== Wfs1 Wolframin, Mus musculus ==

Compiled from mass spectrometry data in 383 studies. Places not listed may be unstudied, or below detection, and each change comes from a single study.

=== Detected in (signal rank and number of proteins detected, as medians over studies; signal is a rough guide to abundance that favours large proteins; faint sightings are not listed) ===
- diaphragm [#640 of 6100 (1 study)]
- round spermatids [#760 of 7000 (1 study)]
- gonadal white adipocytes [#850 of 7600 (1 study)]
- pancreatic islets [#810 of 5700 (6 studies, 350 to 1300)]
- soleus muscle [#740 of 4200 (7 studies, 250 to 1500)]
- KP-1 cells [#690 of 3600 (1 study)]
- lung fibroblasts [#1000 of 7100 (1 study)]
- C2C12 myotubes [#770 of 3700 (4 studies, 290 to 1400)]
- primary myoblasts [#940 of 5000 (2 studies, 260 to 1600)]
- extensor digitorum longus muscle [#790 of 3400 (2 studies, 720 to 870)]
- prefrontal cortex [#1100 of 5600 (4 studies, 1100 to 1600)]
- forebrain excitatory neurons [#1000 of 4700 (1 study)]
- medial prefrontal cortex [#740 of 2400 (1 study)]
- quadriceps muscle [#970 of 4000 (3 studies, 860 to 2000)]
- striatum [#1200 of 5400 (8 studies, middle half 1000 to 1900)]
- cecum [#1100 of 4200 (1 study)]
- dorsal root ganglion [#1600 of 7900 (3 studies, 1200 to 1900)]
- skeletal muscle fibers [#680 of 1500 (3 studies, 270 to 780)]
- spermatocytes [#1500 of 7000 (1 study)]
- heart left ventricle [#1200 of 4200 (5 studies, 800 to 2000)]
- thalamus [#1800 of 8800 (1 study)]
- pulmonary artery smooth muscle cells [#900 of 2200 (1 study)]
- nucleus accumbens [#820 of 1700 (4 studies, 570 to 1900)]
- skeletal muscle [#1100 of 3200 (14 studies, middle half 900 to 1500)]
- gastrocnemius muscle [#1200 of 3400 (5 studies, 310 to 1600)]
- cortex [#1500 of 5400 (2 studies, 1200 to 1900)]
- pancreas [#1800 of 7400 (2 studies, 1800 to 1900)]
- cardiomyocytes [#920 of 1800 (3 studies, 580 to 1300)]
- hippocampus [#1400 of 4400 (38 studies, middle half 1200 to 1900)]
- calvarial osteoblasts [#1600 of 4800 (1 study)]
- brain [#1700 of 5200 (40 studies, middle half 1200 to 2400)]
- hepatoma cells [#2100 of 8600 (1 study)]
- lacrimal gland [#890 of 1500 (1 study)]
- tibialis anterior muscle [#1300 of 3000 (1 study)]
- heart [#1500 of 4000 (26 studies, middle half 1200 to 1900)]
- right ventricle [#1600 of 4800 (4 studies, 770 to 2300)]
- left ventricle [#1600 of 4700 (6 studies, 860 to 2400)]
- MH22a cells [#1900 of 6300 (1 study)]
- hypothalamus [#1900 of 6300 (5 studies, 1300 to 4000)]
- neural retina [#1900 of 6200 (2 studies, 1700 to 2100)]
- cortical astrocytes [#2000 of 6500 (1 study)]
- corpus callosum [#1700 of 5100 (2 studies, 1200 to 2300)]
- tenocytes [#1900 of 6200 (1 study)]
- circle of Willis [#1600 of 4000 (1 study)]
- spermatogonia [#2100 of 7300 (1 study)]
- cerebral cortex [#1900 of 5600 (12 studies, middle half 1400 to 2100)]
- NSC-34 cells [#2000 of 6300 (1 study)]
- hippocampal neurons [#2200 of 7300 (2 studies, 1500 to 2900)]
- flexor digitorum brevis muscle [#1100 of 1700 (1 study)]
- podocytes [#2300 of 7400 (1 study)]
- granulosa cells [#1500 of 3200 (1 study)]
- astrocytes [#2200 of 6800 (2 studies)]
- mixed forebrain culture [#1600 of 3300 (1 study)]
- muscle stem cells [#2100 of 5900 (2 studies, 1200 to 3000)]
- muscle [#1600 of 3500 (2 studies, 1000 to 2200)]
- colon epithelium (Mus musculus with Citrobacter rodentium) [#2200 of 6300 (1 study)]
- frontal cortex [#2100 of 5400 (2 studies, 1800 to 2300)]
- triceps brachii muscle [#1300 of 2000 (1 study)]
- C2C12 cells [#2200 of 6100 (2 studies, 1100 to 3300)]
- tendon [#1700 of 3600 (1 study)]
- thoracic aorta [#2600 of 7900 (1 study)]
- left atrium [#2100 of 5300 (2 studies, 1900 to 2400)]
- hippocampal CA pyramidal cell layer [#1800 of 3800 (1 study)]
- KPK cells [#1800 of 3700 (1 study)]
- MIN6 cells [#2200 of 5600 (2 studies, 1400 to 3100)]
- brain endothelial cells [#2400 of 6400 (2 studies, 1700 to 3200)]
- forebrain [#2700 of 7600 (1 study)]
- muscle-tendon junction [#1800 of 3400 (1 study)]
- cultured hippocampal neurons [#2000 of 4400 (1 study)]
- heart infarct border zone [#1700 of 2900 (1 study)]
- small intestine [#2600 of 6900 (1 study)]
- brown adipose tissue [#2600 of 7000 (2 studies, 1100 to 4100)]
- embryo head [#2700 of 7400 (1 study)]
- colon [#2800 of 7500 (5 studies, 480 to 4700)]
- ovary [#2700 of 6900 (2 studies, 1400 to 3900)]
- B16 cells [#2400 of 5600 (1 study)]
- cancer-associated fibroblasts [#2400 of 5500 (1 study)]
- kidney [#2700 of 6700 (7 studies, 1900 to 4500)]
- epididymal white adipose tissue [#2400 of 5300 (2 studies, 1500 to 3300)]
- cortico-hippocampal neurons [#2000 of 3800 (1 study)]
- aortic root [#1600 of 2400 (1 study)]
- retina [#2300 of 4600 (8 studies, middle half 1900 to 2700)]
- sperm [#2300 of 4600 (2 studies, 1400 to 3200)]
- fibroblasts [#3000 of 7900 (1 study)]
- lung [#2800 of 7000 (9 studies, middle half 2500 to 4300)]
- jejunum [#3000 of 7600 (2 studies, 2800 to 3200)]
- lymph node fibroblastic reticular cells [#1800 of 2800 (1 study)]
- muscle satellite cells [#1800 of 2700 (1 study)]
- sciatic nerve [#2900 of 6700 (4 studies, 530 to 5000)]
- NIH-3T3 cells [#2900 of 6800 (3 studies, 1900 to 4000)]
- right atrium [#2600 of 5500 (2 studies, 2600 to 2700)]
- liver [#2900 of 6500 (18 studies, middle half 2400 to 3300)]
- primary neurons [#3400 of 9200 (1 study)]
- Paneth cells (Mus musculus with Salmonella enterica) [#2400 of 4600 (1 study)]
- pericytes [#2500 of 5000 (1 study)]
- small cell lung cancer cells [#2800 of 5700 (1 study)]
- dentate gyrus [#2300 of 3800 (2 studies, 1900 to 2700)]
- cortical neurons [#3000 of 6200 (4 studies, 1100 to 4400)]
- aorta [#2600 of 4600 (2 studies, 2200 to 3000)]
- submandibular gland [#2400 of 3900 (1 study)]
- GT1-7 cells [#2400 of 3700 (1 study)]
- glomerulus [#3000 of 6100 (3 studies, 2500 to 4000)]
- cardiac outflow tract [#3100 of 6200 (1 study)]
- midbrain [#2800 of 5100 (1 study)]
- hippocampal graft (Homo sapiens with Mus musculus) [#3400 of 7600 (1 study)]
- hepatocytes [#3300 of 7100 (2 studies, 2800 to 3800)]
- embryonic fibroblasts [#3300 of 6600 (14 studies, middle half 2600 to 3800)]
- Paneth cells [#2800 of 4600 (1 study)]
- cerebellum [#3300 of 6600 (5 studies, 2800 to 3900)]
- intestine [#3700 of 7600 (3 studies, 2900 to 4300)]
- stomach [#3800 of 7700 (3 studies, 2300 to 4200)]
- Neuro-2a cells [#3700 of 7200 (2 studies, 3600 to 3900)]
- subcutaneous white adipose tissue [#3700 of 6900 (2 studies, 2000 to 5400)]
- colon epithelial cells [#3700 of 6800 (3 studies, 1300 to 3900)]
- small intestine epithelium [#3200 of 4900 (1 study)]
- BV-2 cells [#3900 of 7100 (2 studies, 3400 to 4300)]
- kidney tubules [#3600 of 6100 (2 studies, 3500 to 3800)]
- CD8+ T cells [#4100 of 7700 (2 studies, 3900 to 4300)]
- LM3 cells [#3600 of 5800 (1 study)]
- visceral adipose tissue [#4400 of 8700 (1 study)]
- mIMCD3 cells [#3500 of 5400 (1 study)]
- kidney glomerulus [#4600 of 8800 (1 study)]
- B16-F10 cells [#4300 of 7400 (1 study)]
- embryonic stem cells [#4200 of 7000 (4 studies, 3800 to 5000)]
- spleen [#4700 of 8100 (2 studies, 4700 to 4800)]
- forearm bone [#4200 of 6400 (1 study)]
- Hepa 1-6 cells [#4700 of 7800 (1 study)]
- peritoneal macrophages [#4500 of 6800 (1 study)]
- intestinal epithelial cells [#4700 of 7300 (1 study)]
- subcutaneous adipose tissue [#5300 of 8700 (1 study)]
- testis [#4800 of 7200 (1 study)]
- glomeruli [#5700 of 9700 (1 study)]
- large intestine [#5000 of 7300 (1 study)]
- spinal cord stem cell cultures [#5200 of 7700 (1 study)]

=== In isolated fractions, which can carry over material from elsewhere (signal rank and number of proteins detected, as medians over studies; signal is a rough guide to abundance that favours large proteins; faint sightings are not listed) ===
- lung, extracellular vesicles [#130 of 2600 (1 study)]
- gonadal white adipocytes, culture medium [#370 of 6900 (1 study)]
- heart left ventricle, soluble fraction [#340 of 3800 (1 study)]
- forebrain, integral membranes [#310 of 1900 (1 study)]
- hippocampus, synaptosomes [#580 of 4800 (3 studies, 490 to 1200)]
- skeletal muscle, integral membranes [#280 of 1100 (1 study)]
- brain, membranes [#580 of 3900 (3 studies, 400 to 1000)]
- primary myoblasts, cytoplasm [#580 of 3800 (1 study)]
- striatum, synaptic membranes [#520 of 3000 (1 study)]
- urinary bladder, integral membranes [#430 of 1800 (1 study)]
- C2C12 cells, nucleus [#770 of 5800 (1 study)]
- hippocampus, autophagic vesicles [#490 of 1800 (1 study)]
- gastrocnemius muscle, soluble fraction [#750 of 4300 (1 study)]
- cortical neurons, membranes [#550 of 2100 (1 study)]
- brain, extracellular vesicles [#550 of 2100 (3 studies, 320 to 590)]
- cerebral cortex, synaptosomes [#1000 of 6400 (2 studies, 730 to 1300)]
- intestine, integral membranes [#570 of 1900 (1 study)]
- hippocampus, synaptic membranes [#710 of 2900 (1 study)]
- cerebral cortex, synaptoneurosomes [#1200 of 8600 (1 study)]
- skeletal muscle, soluble fraction [#760 of 3100 (1 study)]
- tail tendon, soluble fraction [#700 of 2500 (1 study)]
- hippocampus, FACS-sorted mossy fiber synaptosomes [#690 of 2400 (1 study)]
- striatum, synaptosomes [#1300 of 7800 (1 study)]
- heart, membranes [#1100 of 4900 (1 study)]
- prefrontal cortex, synaptic membranes [#880 of 3100 (1 study)]
- cerebral cortex, cytosol [#1500 of 8200 (1 study)]
- hippocampus, cytosol [#1500 of 7800 (1 study)]
- C2C12 cells, cytoplasm [#1500 of 6900 (1 study)]
- mesothelial cells, membranes [#1700 of 6000 (1 study)]

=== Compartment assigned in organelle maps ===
- endoplasmic reticulum and golgi apparatus [E14TG2a cells]

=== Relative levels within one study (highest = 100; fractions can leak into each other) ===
- brain 100, kidney 26, liver 24
- late 1-cell embryo 100, late 2-cell embryo 97, 4-cell embryo 82, MII oocytes 82, down to blastocyst 26
- hippocampus 100, cerebral cortex 74, cerebellum 28
- brain 100, kidney 38, liver 37
- brain 100, stomach 50, skeletal muscle 48, heart 42, down to gonadal adipose tissue 18
- dorsal root ganglion 100, sciatic nerve 58, dorsal spinal cord 48, paw skin 15
- fractions of neural stem cells: cytosol 100, nucleus 26, whole 13
- septum 100, frontal cortex 99, hippocampus 88, striatum 76, down to cerebellum 47
- fractions of 4T1 cells: blebbisomes 100, motile vesicles 98, large extracellular vesicles 47, 2800 g pellet 42, down to small extracellular vesicles 10

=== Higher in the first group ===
- membrane fraction of bone marrow cells from INR leukemic mice co-cultured with bone marrow endothelial cells | Compound 27 Elovl1 inhibitor (7 days) vs vehicle | 1.9x (n=3)
- brain of C57BL/6J mice | 4 weeks vs 1 week of age | 2.8x (n=9)
- cultured Kras-driven mouse cancer cells (PMXS vector control line) | 24 h starvation vs untreated | 1.3x (n=3)
- EpCAM+ colonic epithelial cells sorted from distal colon of C57BL/6 mice | wild-type C. rodentium-attached cells (6 dpi) vs uninfected | 1.7x (n=3)
- EpCAM+ colonic epithelial cells sorted from distal colon of C57BL/6 mice | CRM12 C. rodentium-attached cells (6 dpi) vs uninfected | 1.7x (n=3)
- mouse embryonic fibroblasts and early iPSC colonies during reprogramming with Yamanaka factors | CYLD-deficient vs wild-type, day 3 of reprogramming | 2.6x (n=3)
- mouse embryonic fibroblasts and early iPSC colonies during reprogramming with Yamanaka factors | CYLD-deficient vs wild-type, day 4 of reprogramming | 1.8x (n=3)
- mouse EPP2 pancreatic cancer cells with doxycycline-induced Cas9 | Ctu1 knockout vs control, both with 50 nM rapamycin | 1.9x (n=5)
- mouse EPP2 pancreatic cancer cells with doxycycline-induced Cas9 | 50 nM rapamycin (40 h) vs DMSO in Ctu1 knockout cells | 1.9x (n=5)
- gastrocnemius muscle of adult male mice | muscle-specific Taz knockout vs wild type, both on high-fat control diet | 1.6x (n=5)
- gastrocnemius muscle of adult male mice | muscle-specific Taz knockout vs wild type, both on high-fat diet with fish oil | 1.7x (n=4)
- gastrocnemius muscle of adult male mice | COX10 knockout vs wild type | 1.8x (n=3)
- medium conditioned for 24 h by gonadal white adipose tissue adipocytes from high-fat-diet-fed mice | medium from Atg7 knockout adipocytes vs medium from wild type adipocytes, both on high-fat diet | 1.9x (n=4)
- hearts of mice | Rbm20-R636Q homozygous (DCM) vs wild type, both given PBS | 1.6x (n=4)
- immortalized adult-derived mouse microglial (IMG) cells | LPS (24 h) vs untreated, in wild type cells | 1.5x (n=3)
- intestinal epithelial cells isolated from the colon of mice | wild-type Citrobacter rodentium infection vs uninfected | 1.3x (n=2)
- extracted fraction of kidneys from mice | Pkd1nl/nl vs wild type | 6.5x (n=4)
- Slc33a1 knockout KPK mouse lung cancer cells | Slc33a1 knockout with empty vector vs Slc33a1 cDNA add-back | 1.4x (n=3)
- whole lenses of postnatal day 1 C57BL/6J mice | K6W-Ub transgenic vs wild type, at postnatal day 1 | 1.6x (n=3)
- liver of mice | advanced NASH (fibrotic) vs normal | 1.8x (n=8)
- matrix vesicles isolated from extracellular matrix of MC3T3-E1 mouse osteoblast cultures | day 21 vs day 7 of osteogenic differentiation | 4.2x (n=3)
- islets of Langerhans from young adult mice | beta-cell Atg7 knockout vs littermate control | 1.6x (n=3)

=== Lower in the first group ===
- C2C12 mouse myoblast cells | Zbed6 knockout vs wild type | 1.7x
- C2C12 mouse myoblast cell lysates | Igf2 GGCT motif deletion vs wild type | 2x
- C2C12 mouse myotubes | sorafenib vs DMSO | 1.5x (n=3)
- mouse embryonic fibroblasts and early iPSC colonies during reprogramming with Yamanaka factors | day 3 vs day 0 of reprogramming, wild-type | 2.4x (n=3)
- mouse embryonic fibroblasts and early iPSC colonies during reprogramming with Yamanaka factors | day 3 vs day 0 of reprogramming, CYLD-deficient | 1.6x (n=3)
- heart tissue of mice | heterozygous Chchd10 mutant knock-in vs wild type | 1.4x (n=4)
- hippocampus of 10-week-old male mice | CMTR1 conditional knockout (Emx1-Cre) vs wild type | 1.3x (n=4)
- quiescent primary lung fibroblasts from mice, grown to confluence in culture | 32 °C vs 37 °C, both in 350 mOsm/l medium | 1.4x (n=2)
- cultured primary mouse mast cells | IgE and IL-33 vs untreated | 2x (n=4)
- cultured primary mouse mast cells | IL-4 and IL-33 vs untreated | 1.8x (n=4)
- cultured primary mouse mast cells | IgE, IL-4 and IL-33 vs untreated | 2.2x (n=4)
- mouse NIH-3T3 fibroblasts | valinomycin vs vehicle | 1.7x (n=3)
- soleus muscle of mice | Wfs1 knockout vs wild type | quantified only in soleus wild type (n=2)
- spleen of C57BL/6J mice | 4 weeks vs 1 week of age | 9x (n=10)
- superior mesenteric artery of 14-week-old mice | smooth muscle-specific LRP1 knockout vs wild type | 2x (n=4)
- tears of adult female mice | corneal abrasion (18 h) vs basal, in Pax6+/- mutant mice | quantified only in Female mutant basal (n=5)

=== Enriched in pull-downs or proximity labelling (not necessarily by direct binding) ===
- streptavidin pull-downs of biotinylated proteins from isolated cortical blood vessels of adult mice with astrocyte-specific AAV expression | astrocyte TurboID endfoot pull-down vs tdTomato control pull-down, both PBS-injected | quantified only in TurboID PBS (n=3)
- BioID streptavidin pull-downs from cultured mouse cortical neurons | GRIA2 BioID pull-down vs luciferase BioID control | 2.4x (n=3)
- streptavidin pull-downs from sternocleidomastoid muscle of biotin-injected mice | neurofascin-155-TurboID proximity labelling vs no-TurboID control | quantified only in Nfasc-TurboID (n=2)

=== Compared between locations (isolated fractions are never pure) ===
- extracellular vesicles from mouse 4T1 breast cancer cells | MoVes vs small EVs | 9.9x higher (n=3)
- extracellular vesicles from mouse 4T1 breast cancer cells | MoVes vs large EVs | 1.8x higher (n=3)
- Mus musculus | isolated brain endothelial cells vs full brain tissue | 2x lower (n=4)
- Mus musculus synaptic membranes | cerebellum vs hippocampus, males | 2.7x lower (n=4)
- Mus musculus | cerebellum vs frontal cortex | 2.1x lower (n=8)
- Mus musculus | dentate gyrus granule cells vs CA pyramidal cells | 11x lower (n=2)
- Mus musculus | dorsal spinal cord vs dorsal root ganglia | 2x lower (n=6)
- Mus musculus | villi vs crypts, both pair-fed | 1.7x higher (n=7)
- Mus musculus | kidney vs brain | 3.9x lower (n=2)
- Mus musculus | kidney vs brain | 2.7x lower (n=2)
- Mus musculus | liver vs brain | 4.1x lower (n=2)
- Mus musculus | liver vs brain | 2.8x lower (n=2)
- mouse neural stem cells | nucleus vs cytosol | 2.9x lower (n=4)
- Mus musculus | pDC vs cDC1 | quantified only in pDC (n=4)
- Mus musculus | pDC vs cDC2 | 16x higher (n=4)
- heart tissue of mice | right atrium vs right ventricle | 1.9x lower (n=3)
- myosin-heavy-chain-immunolabeled, laser-microdissected skeletal muscle fibers from soleus and tibialis anterior of wild-type mice | type IIb vs type I fibers | 4x lower (n=15)

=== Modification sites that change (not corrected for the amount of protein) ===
- S11 phosphorylation (P56695): mouse 3T3-L1 adipocytes differentiated in culture | insulin (100 nM, 10 min) vs no insulin, in control cells | 8.9x higher (n=6)
- S11 phosphorylation (P56695): mouse 3T3-L1 adipocytes differentiated in culture | insulin (100 nM, 10 min) vs no insulin, in dexamethasone-treated cells | 15x higher (n=4)
- S11 phosphorylation (P56695): mouse 3T3-L1 adipocytes differentiated in culture | insulin (100 nM, 10 min) vs no insulin, in TNF-treated cells | 7.8x higher (n=4)
- S11 phosphorylation (P56695): mouse 3T3-L1 adipocytes differentiated in culture | insulin (100 nM, 10 min) vs no insulin, in MPQ-treated cells | 9.8x higher (n=4); this study has 6 more such comparisons
- S236 phosphorylation (P56695): hippocampus of adult male C57BL/6N mice | pilocarpine-induced status epilepticus vs mock treatment, both 24 h after, diazepam given to both | 1.4x lower (n=4)
- S237 phosphorylation (P56695): hippocampus of adult male C57BL/6N mice | pilocarpine-induced status epilepticus vs mock treatment, both 4 h after, diazepam given to both | 1.5x lower (n=4)
- S239 phosphorylation (P56695): cultured hippocampal neurons from mouse embryos (DIV21) | high KCl (56 mM, 5 min) vs low KCl (5.6 mM, 5 min) | 1.5x higher (n=4)
- S3 and/or T5 phosphorylation (P56695): mouse 3T3-L1 adipocytes differentiated in culture | insulin (100 nM, 10 min) vs no insulin, in control cells | 9.8x higher (n=6)
- S3 and/or T5 phosphorylation (P56695): mouse 3T3-L1 adipocytes differentiated in culture | dexamethasone vs untreated, both insulin-stimulated | 11x lower (n=4)
- S32 phosphorylation (P56695): mouse 3T3-L1 adipocytes differentiated in culture | dexamethasone vs untreated, both unstimulated | 1.9x lower (n=4)
- S32 phosphorylation (P56695): mouse 3T3-L1 adipocytes differentiated in culture | antimycin A vs untreated, both unstimulated | 2.2x lower (n=4)
- S32 phosphorylation (P56695): cultured hippocampal neurons from mouse embryos (DIV21) | high KCl (56 mM, 5 min) vs low KCl (5.6 mM, 5 min) | 1.4x higher (n=4)
- S32 phosphorylation (P56695): hippocampus of adult male C57BL/6N mice | pilocarpine-induced status epilepticus vs mock treatment, both 4 h after, diazepam given to both | 1.5x lower (n=4)
- S32 phosphorylation (P56695): hippocampus of adult male C57BL/6N mice | pilocarpine-induced status epilepticus vs mock treatment, both 24 h after, diazepam given to both | 1.5x lower (n=4)
- S32 phosphorylation (P56695): quiescent primary lung fibroblasts from mice, grown to confluence in culture | 32 °C vs 37 °C, both in 350 mOsm/l medium | 2.7x lower (n=2)
- S32 phosphorylation (P56695): mouse NIH3T3 cell clones stably expressing human Erk1 | day 3 vs day 1 after plating, Erk1 R84H | 3x higher (n=3)
- S71 phosphorylation (P56695): ULK1/ULK2 double knockout mouse embryonic fibroblasts | HBSS starvation (1 h) vs fed DMEM, in ULK1-re-expressing cells | 2.5x higher (n=5)
- S71 phosphorylation (P56695): cultured hippocampal neurons from mouse embryos (DIV21) | high KCl (56 mM, 5 min) vs low KCl (5.6 mM, 5 min) | 1.5x higher (n=4)
- S9 phosphorylation (P56695): mouse 3T3-L1 adipocytes differentiated in culture | insulin (100 nM, 10 min) vs no insulin, in control cells | 8.6x higher (n=6)
- S9 phosphorylation (P56695): mouse 3T3-L1 adipocytes differentiated in culture | insulin (100 nM, 10 min) vs no insulin, in dexamethasone-treated cells | 15x higher (n=4)
- S9 phosphorylation (P56695): mouse 3T3-L1 adipocytes differentiated in culture | insulin (100 nM, 10 min) vs no insulin, in TNF-treated cells | 7.8x higher (n=4)
- S9 phosphorylation (P56695): mouse 3T3-L1 adipocytes differentiated in culture | insulin (100 nM, 10 min) vs no insulin, in MPQ-treated cells | 11x higher (n=4); this study has 5 more such comparisons
- S9 phosphorylation (P56695): mouse Ba/F3 pro-B cells expressing JAK2 | ruxolitinib and EPO vs EPO alone, wild-type JAK2 | quantified only in WT EPO (n=4)
- T30 phosphorylation (P56695): cultured hippocampal neurons from mouse embryos (DIV21) | high KCl (56 mM, 5 min) vs low KCl (5.6 mM, 5 min) | 1.5x higher (n=4)
- T5 phosphorylation (P56695): mouse Ba/F3 pro-B cells expressing JAK2 | ruxolitinib and EPO vs EPO alone, wild-type JAK2 | quantified only in WT EPO (n=4)